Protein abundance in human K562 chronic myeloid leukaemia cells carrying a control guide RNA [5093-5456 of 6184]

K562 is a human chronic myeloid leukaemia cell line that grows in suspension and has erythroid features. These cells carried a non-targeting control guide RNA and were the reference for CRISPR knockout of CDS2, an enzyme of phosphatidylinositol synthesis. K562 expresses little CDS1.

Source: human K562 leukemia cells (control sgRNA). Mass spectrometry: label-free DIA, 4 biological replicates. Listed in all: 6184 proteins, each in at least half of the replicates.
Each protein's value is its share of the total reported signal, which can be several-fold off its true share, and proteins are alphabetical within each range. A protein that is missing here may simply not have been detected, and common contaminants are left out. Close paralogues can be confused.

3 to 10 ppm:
- ABHD3, Phospholipase ABHD3
- ABITRAM, Protein Abitram
- ABRAXAS1, BRCA1-A complex subunit Abraxas 1
- ACOX3, Peroxisomal acyl-coenzyme A oxidase 3
- ADIPOR1, Adiponectin receptor protein 1
- AFG1L, AFG1-like ATPase
- AGFG2, Arf-GAP domain and FG repeat-containing protein 2
- AHCYL2, Adenosylhomocysteinase 3
- AIDA, Axin interactor, dorsalization-associated protein
- AKAP11, A-kinase anchor protein 11
- ALKBH2, DNA oxidative demethylase ALKBH2
- AMOTL1, Angiomotin-like protein 1
- ANK2/ANK3, Ankyrin-2
- ANKRD52, Serine/threonine-protein phosphatase 6 regulatory ankyrin repeat subunit C
- ANKRD54, Ankyrin repeat domain-containing protein 54
- ANO6, Anoctamin-6
- APBA2, Amyloid-beta A4 precursor protein-binding family A member 2
- APPL1, DCC-interacting protein 13-alpha
- ARAP3, Arf-GAP with Rho-GAP domain, ANK repeat and PH domain-containing protein 3
- ARFRP1, ADP-ribosylation factor-related protein 1
- ARHGAP5, Rho GTPase-activating protein 5
- ARVCF, Splicing regulator ARVCF
- ASPM, Abnormal spindle-like microcephaly-associated protein
- ASXL2, Putative Polycomb group protein ASXL2
- ATAD5, ATPase family AAA domain-containing protein 5
- ATE1, Arginyl-tRNA--protein transferase 1
- ATF2, Cyclic AMP-dependent transcription factor ATF-2
- ATF6B, Cyclic AMP-dependent transcription factor ATF-6 beta
- ATG4C, Cysteine protease ATG4C
- ATP2C1, Calcium-transporting ATPase type 2C member 1
- ATP5MF, ATP synthase F(0) complex subunit f, mitochondrial
- AZI2, 5-azacytidine-induced protein 2
- B2M, Beta-2-microglobulin
- B3GNT2, N-acetyllactosaminide beta-1,3-N-acetylglucosaminyltransferase 2
- BAD, Bcl2-associated agonist of cell death
- BANP, Protein BANP
- BBC3, Bcl-2-binding component 3, isoforms 1/2
- BCORL1, BCL-6 corepressor-like protein 1
- BRAF, Serine/threonine-protein kinase B-raf
- BRCA1, Breast cancer type 1 susceptibility protein
- C19orf12, Protein C19orf12
- C1orf122, Uncharacterized protein C1orf122
- CASC3, Protein CASC3
- CCDC77, Coiled-coil domain-containing protein 77
- CCPG1, Cell cycle progression protein 1
- CDC42BPB, Serine/threonine-protein kinase MRCK beta
- CDC6, Cell division control protein 6 homolog
- CDK13, Cyclin-dependent kinase 13
- CENPP, Centromere protein P
- CEP41, Centrosomal protein of 41 kDa
- CEP55, Centrosomal protein of 55 kDa
- CERS5, Ceramide synthase 5
- CFAP410, Cilia- and flagella-associated protein 410
- CKAP2L, Cytoskeleton-associated protein 2-like
- CLK1, Dual specificity protein kinase CLK1
- CMTM3, CKLF-like MARVEL transmembrane domain-containing protein 3
- CMTR2, Cap-specific mRNA (nucleoside-2'-O-)-methyltransferase 2
- CNEP1R1, Nuclear envelope phosphatase-regulatory subunit 1
- CNTRL, Centriolin
- COG8, Conserved oligomeric Golgi complex subunit 8
- COL10A1, Collagen alpha-1(X) chain
- COMMD10, COMM domain-containing protein 10
- COMMD6, COMM domain-containing protein 6
- COMMD8, COMM domain-containing protein 8
- COP1, E3 ubiquitin-protein ligase COP1
- COX16, Cytochrome c oxidase assembly protein COX16 homolog, mitochondrial
- CPEB4, Cytoplasmic polyadenylation element-binding protein 4
- CRELD2, Protein disulfide isomerase CRELD2
- CSNK1E, Casein kinase I isoform epsilon
- CSNK1G3, Casein kinase I isoform gamma-3
- DBF4, Protein DBF4 homolog A
- DDHD2, Triacylglycerol hydrolase DDHD2
- DMXL1, DmX-like protein 1
- DNAJB9, DnaJ homolog subfamily B member 9
- DNMBP, Dynamin-binding protein
- DNTTIP1, Deoxynucleotidyltransferase terminal-interacting protein 1
- DOK1, Docking protein 1
- DST, Dystonin
- DTL, Denticleless protein homolog
- DTWD1, tRNA-uridine aminocarboxypropyltransferase 1
- DUS2, tRNA-dihydrouridine(20) synthase [NAD(P)+]-like
- EHBP1, EH domain-binding protein 1
- ELF2, ETS-related transcription factor Elf-2
- ELK1, ETS domain-containing protein Elk-1
- ELMO1, Engulfment and cell motility protein 1
- ELMO2, Engulfment and cell motility protein 2
- ELOVL7, Very long chain fatty acid elongase 7
- EOGT, EGF domain-specific O-linked N-acetylglucosamine transferase
- EP300, Histone acetyltransferase p300
- ERCC4, DNA repair endonuclease XPF
- ERF, ETS domain-containing transcription factor ERF
- ERO1B, ERO1-like protein beta
- FAAP100, Fanconi anemia core complex-associated protein 100
- FAM3A, Protein FAM3A
- FAM78A, Protein FAM78A
- FAM83D, Protein FAM83D
- FANCB, Fanconi anemia group B protein
- FASTKD3, FAST kinase domain-containing protein 3, mitochondrial
- FBXW11, F-box/WD repeat-containing protein 11
- FCAMR, High affinity immunoglobulin alpha and immunoglobulin mu Fc receptor
- FEM1B, Protein fem-1 homolog B
- FLCN, Folliculin
- FLVCR1, Choline/ethanolamine transporter FLVCR1
- FNBP1, Formin-binding protein 1
- FNDC3A, Fibronectin type-III domain-containing protein 3A
- FNTB, Protein farnesyltransferase subunit beta
- FOXO3, Forkhead box protein O3
- FURIN, Furin
- GDE1, Glycerophosphodiester phosphodiesterase 1
- GIGYF1, GRB10-interacting GYF protein 1
- GLMP, Glycosylated lysosomal membrane protein
- GM2A, Ganglioside GM2 activator
- GPATCH1, G patch domain-containing protein 1
- GPBP1L1, Vasculin-like protein 1
- GPR107, Protein GPR107
- GPRIN1, G protein-regulated inducer of neurite outgrowth 1
- GPSM1, G-protein-signaling modulator 1
- GSTCD, Glutathione S-transferase C-terminal domain-containing protein
- GTPBP8, GTP-binding protein 8
- GTSE1, G2 and S phase-expressed protein 1
- GYS1, Glycogen [starch] synthase, muscle
- H2BC3, Histone H2B type 1-B
- HAO2/HAO1, 2-Hydroxyacid oxidase 2
- HASPIN, Serine/threonine-protein kinase haspin
- HAUS7, HAUS augmin-like complex subunit 7
- HDAC10, Polyamine deacetylase HDAC10
- HDDC3, Guanosine-3',5'-bis(diphosphate) 3'-pyrophosphohydrolase MESH1
- HEATR5A, HEAT repeat-containing protein 5A
- HECTD1, E3 ubiquitin-protein ligase HECTD1
- HELLS, Lymphoid-specific helicase
- HELZ, Probable helicase with zinc finger domain
- HERPUD1, Homocysteine-responsive endoplasmic reticulum-resident ubiquitin-like domain member 1 protein
- HEXIM2, Protein HEXIM2
- HHEX, Hematopoietically-expressed homeobox protein HHEX
- HIF1AN, Hypoxia-inducible factor 1-alpha inhibitor
- HLA-E, HLA class I histocompatibility antigen, alpha chain E
- HMGCR, 3-hydroxy-3-methylglutaryl-coenzyme A reductase
- HMGN3, High mobility group nucleosome-binding domain-containing protein 3
- HOMER1, Homer protein homolog 1
- HOMEZ, Homeobox and leucine zipper protein Homez
- HSCB, Iron-sulfur cluster co-chaperone protein HscB
- HSPA7, Putative heat shock 70 kDa protein 7
- ICAM4, Intercellular adhesion molecule 4
- INO80C, INO80 complex subunit C
- INPP1, Inositol polyphosphate 1-phosphatase
- IQGAP3, Ras GTPase-activating-like protein IQGAP3
- ITFG2, KICSTOR complex protein ITFG2
- ITGAV, Integrin alpha-V
- JMY, Junction-mediating and -regulatory protein
- KANSL1, KAT8 regulatory NSL complex subunit 1
- KANSL1L, KAT8 regulatory NSL complex subunit 1-like protein
- KANSL2, KAT8 regulatory NSL complex subunit 2
- KANSL3, KAT8 regulatory NSL complex subunit 3
- KAT2A, Histone acetyltransferase KAT2A
- KCTD10, BTB/POZ domain-containing adapter for CUL3-mediated RhoA degradation protein 3
- KCTD5, BTB/POZ domain-containing protein KCTD5
- KDM6B, Lysine-specific demethylase 6B
- KHNYN, Protein KHNYN
- KIAA0753, Protein moonraker
- KIF5A, Kinesin heavy chain isoform 5A
- KLHL7, Kelch-like protein 7
- KMT2B, Histone-lysine N-methyltransferase 2B
- LAPTM5, Lysosomal-associated transmembrane protein 5
- LDLR, Low-density lipoprotein receptor
- LRRC8B, Volume-regulated anion channel subunit LRRC8B
- LRRC8D, Volume-regulated anion channel subunit LRRC8D
- LYZ, Lysozyme C
- LZTR1, Leucine-zipper-like transcriptional regulator 1
- MACROH2A2, Core histone macro-H2A.2
- MADD, MAP kinase-activating death domain protein
- MALRD1, MAM and LDL-receptor class A domain-containing protein 1
- MAP2K3, Dual specificity mitogen-activated protein kinase kinase 3
- MARCHF6, E3 ubiquitin-protein ligase MARCHF6
- MARF1, Meiosis regulator and mRNA stability factor 1
- MAZ/VEZF1, Myc-associated zinc finger protein
- MBD4, Methyl-CpG-binding domain protein 4
- MBTD1, MBT domain-containing protein 1
- MCM10, Protein MCM10 homolog
- MED27, Mediator of RNA polymerase II transcription subunit 27
- METTL17, Ribosome assembly protein METTL17, mitochondrial
- METTL9, Protein-L-histidine N-pros-methyltransferase
- MEX3B, RNA-binding protein MEX3B
- MFN1, Mitofusin-1
- MFSD10, Major facilitator superfamily domain-containing protein 10
- MGAT1, Alpha-1,3-mannosyl-glycoprotein 2-beta-N-acetylglucosaminyltransferase
- MGST3, Glutathione S-transferase 3, mitochondrial
- MICAL3, [F-actin]-monooxygenase MICAL3
- MINK1, Misshapen-like kinase 1
- MITD1, MIT domain-containing protein 1
- MKNK1, MAP kinase-interacting serine/threonine-protein kinase 1
- MLLT1, Protein ENL
- MMADHC, Cobalamin trafficking protein CblD
- MMS22L, Protein MMS22-like
- MOCS2, Molybdopterin synthase catalytic subunit
- MRPL33, Large ribosomal subunit protein bL33m
- MRTFB, Myocardin-related transcription factor B
- MSRA, Mitochondrial peptide methionine sulfoxide reductase
- MT-ATP8, ATP synthase F(0) complex subunit 8
- MTERF1, Transcription termination factor 1, mitochondrial
- MTHFSD, Methenyltetrahydrofolate synthase domain-containing protein
- MTM1, Myotubularin
- MTMR12, Myotubularin-related protein 12
- MTMR2/CGN, Phosphatidylinositol-3,5-bisphosphate 3-phosphatase MTMR2
- N4BP2, NEDD4-binding protein 2
- NAA40, N-alpha-acetyltransferase 40
- NDFIP2, NEDD4 family-interacting protein 2
- NEDD4L, E3 ubiquitin-protein ligase NEDD4-like
- NET1/ARHGEF3, Neuroepithelial cell-transforming gene 1 protein
- NFAT5, Nuclear factor of activated T-cells 5
- NFKBIE, NF-kappa-B inhibitor epsilon
- NKAPD1, Uncharacterized protein NKAPD1
- NOL4L, Nucleolar protein 4-like
- NUMBL, Numb-like protein
- OGFOD3, 2-oxoglutarate and iron-dependent oxygenase domain-containing protein 3
- OMA1, Metalloendopeptidase OMA1, mitochondrial
- OTUD7B, OTU domain-containing protein 7B
- OXR1, Oxidation resistance protein 1
- PACS1, Phosphofurin acidic cluster sorting protein 1
- PAFAH2, Platelet-activating factor acetylhydrolase 2, cytoplasmic
- PALM, Paralemmin-1
- PCLAF, PCNA-associated factor
- PDZD11, PDZ domain-containing protein 11
- PDZD8, PDZ domain-containing protein 8
- PHF21A, PHD finger protein 21A
- PHKA1, Phosphorylase b kinase regulatory subunit alpha, skeletal muscle isoform
- PHRF1, PHD and RING finger domain-containing protein 1
- PIGH, Phosphatidylinositol N-acetylglucosaminyltransferase subunit H
- PIK3C2A, Phosphatidylinositol 4-phosphate 3-kinase C2 domain-containing subunit alpha
- PJA2, E3 ubiquitin-protein ligase Praja-2
- PKNOX1, Homeobox protein PKNOX1
- PLBD1, Phospholipase B-like 1
- PLEKHM2, Pleckstrin homology domain-containing family M member 2
- PMM1, Phosphomannomutase 1
- PMS2, Mismatch repair endonuclease PMS2
- PNPLA4, Patatin-like phospholipase domain-containing protein 4
- POFUT2, GDP-fucose protein O-fucosyltransferase 2
- POGK, Pogo transposable element with KRAB domain
- POLE4, DNA polymerase epsilon subunit 4
- POLR2I, DNA-directed RNA polymerase II subunit RPB9
- POMK, Protein O-mannose kinase
- POMT2, Protein O-mannosyl-transferase 2
- POP7, Ribonuclease P protein subunit p20
- PPP3R1, Calcineurin subunit B type 1
- PRAMEF17, PRAME family member 17
- PRDM2, PR domain zinc finger protein 2
- PSD4, PH and SEC7 domain-containing protein 4
- PSEN2, Presenilin-2
- PSMG4, Proteasome assembly chaperone 4
- PTEN, Phosphatidylinositol 3,4,5-trisphosphate 3-phosphatase and dual-specificity protein phosphatase PTEN
- PUS3, tRNA pseudouridine(38/39) synthase
- PWWP2A, PWWP domain-containing protein 2A
- PWWP3A, PWWP domain-containing DNA repair factor 3A
- R3HCC1, R3H and coiled-coil domain-containing protein 1
- RABAC1, Prenylated Rab acceptor protein 1
- RAD17, Cell cycle checkpoint protein RAD17
- RAD9A, Cell cycle checkpoint control protein RAD9A
- RALGAPB, Ral GTPase-activating protein subunit beta
- RASA2, Ras GTPase-activating protein 2
- RAVER2, Ribonucleoprotein PTB-binding 2
- RETSAT, All-trans-retinol 13,14-reductase
- RFK, Riboflavin kinase
- RILPL2, RILP-like protein 2
- RIMOC1, RAB7A-interacting MON1-CCZ1 complex subunit 1
- RLF, Zinc finger protein Rlf
- RNASEH1, Ribonuclease H1
- RNF146, E3 ubiquitin-protein ligase RNF146
- RNF169, E3 ubiquitin-protein ligase RNF169
- RNF170, E3 ubiquitin-protein ligase RNF170
- RNF187, E3 ubiquitin-protein ligase RNF187
- RTL8C/RTL8A, Retrotransposon Gag-like protein 8C
- SAGE1, Sarcoma antigen 1
- SAMD4B, Protein Smaug homolog 2
- SAV1, Protein salvador homolog 1
- SCART1, Scavenger receptor cysteine-rich domain-containing protein SCART1
- SDR39U1, Epimerase family protein SDR39U1
- SELENOS, Selenoprotein S
- SENP2, Sentrin-specific protease 2
- SENP5, Sentrin-specific protease 5
- SERGEF, Secretion-regulating guanine nucleotide exchange factor
- SH2B3, SH2B adapter protein 3
- SH3BP5L, SH3 domain-binding protein 5-like
- SHPRH, E3 ubiquitin-protein ligase SHPRH
- SKAP2, Src kinase-associated phosphoprotein 2
- SLC12A4, Solute carrier family 12 member 4
- SLC19A1, Reduced folate transporter
- SLC20A2, Sodium-dependent phosphate transporter 2
- SLC25A23, Mitochondrial adenyl nucleotide antiporter SLC25A23
- SLC25A42, Mitochondrial coenzyme A transporter SLC25A42
- SLC52A2, Solute carrier family 52, riboflavin transporter, member 2
- SLC5A3, Sodium/myo-inositol cotransporter
- SMPD2, Sphingomyelin phosphodiesterase 2
- SNX18, Sorting nexin-18
- SOAT1, Sterol O-acyltransferase 1
- SORBS1, Sorbin and SH3 domain-containing protein 1
- SP2, Transcription factor Sp2
- SPRYD7, SPRY domain-containing protein 7
- SPTBN2, Spectrin beta chain, non-erythrocytic 2
- STAG1, Cohesin subunit SA-1
- STRIP2, Striatin-interacting protein 2
- SULT1C2, Sulfotransferase 1C2
- SYNRG, Synergin gamma
- TADA1, Transcriptional adapter 1
- TAF1/TAF1L, Transcription initiation factor TFIID subunit 1
- TAF5L, TAF5-like RNA polymerase II p300/CBP-associated factor-associated factor 65 kDa subunit 5L
- TANGO6, Transport and Golgi organization protein 6 homolog
- TBC1D10A, TBC1 domain family member 10A
- TBC1D20, TBC1 domain family member 20
- TCF25, Ribosome quality control complex subunit TCF25
- TEAD1, Transcriptional enhancer factor TEF-1
- TGFBRAP1, Transforming growth factor-beta receptor-associated protein 1
- TIMM8B, Mitochondrial import inner membrane translocase subunit Tim8 B
- TIPIN, TIMELESS-interacting protein
- TJAP1, Tight junction-associated protein 1
- TK2, Thymidine kinase 2, mitochondrial
- TMEM101, Transmembrane protein 101
- TMEM123, Porimin
- TMEM237, Transmembrane protein 237
- TMPRSS11D/ARAP2, Transmembrane protease serine 11D
- TMSB4X, Thymosin beta-4
- TMUB2, Transmembrane and ubiquitin-like domain-containing protein 2
- TP53BP2/PPP1R13B, Apoptosis-stimulating of p53 protein 2
- TRAF6, TNF receptor-associated factor 6
- TRAPPC9, Trafficking protein particle complex subunit 9
- TRPM4, Transient receptor potential cation channel subfamily M member 4
- TSPAN14, Tetraspanin-14
- TSPAN31, Tetraspanin-31
- TSR3, 18S rRNA aminocarboxypropyltransferase
- TTF1, Transcription termination factor 1
- TUBGCP5, Gamma-tubulin complex component 5
- TUBGCP6, Gamma-tubulin complex component 6
- UBA52, Ubiquitin-ribosomal protein eL40 fusion protein
- UBE2B, Ubiquitin-conjugating enzyme E2 B
- UBN2, Ubinuclein-2
- UIMC1, BRCA1-A complex subunit RAP80
- UPRT, Uracil phosphoribosyltransferase homolog
- USP12, Ubiquitin carboxyl-terminal hydrolase 12
- USP42, Ubiquitin carboxyl-terminal hydrolase 42
- VAMP4, Vesicle-associated membrane protein 4
- VANGL1, Vang-like protein 1
- VEZF1, Vascular endothelial zinc finger 1
- VHL, von Hippel-Lindau disease tumor suppressor
- VIPAS39, Spermatogenesis-defective protein 39 homolog
- VPS13D, Intermembrane lipid transfer protein VPS13D
- WDR45B, WD repeat domain phosphoinositide-interacting protein 3
- WDR59, GATOR2 complex protein WDR59
- WDR81, WD repeat-containing protein 81
- WIPF2, WAS/WASL-interacting protein family member 2
- WIPI1, WD repeat domain phosphoinositide-interacting protein 1
- WT1, Wilms tumor protein
- YEATS2, YEATS domain-containing protein 2
- ZBED1, E3 SUMO-protein ligase ZBED1
- ZC3H3, Zinc finger CCCH domain-containing protein 3
- ZDHHC14, Palmitoyltransferase ZDHHC14
- ZFP36L2, mRNA decay activator protein ZFP36L2
- ZGPAT, Zinc finger CCCH-type with G patch domain-containing protein
- ZHX1, Zinc fingers and homeoboxes protein 1
- ZNF121/ZNF846/ZNF571/…, Zinc finger protein 121
- ZNF217, Zinc finger protein 217
- ZNF445, Zinc finger protein 445
- ZNF511, Zinc finger protein 511
- ZNF672, Zinc finger protein 672
- ZNF706, Zinc finger protein 706
- ZNF740, Zinc finger protein 740
- ZYG11B, Protein zyg-11 homolog B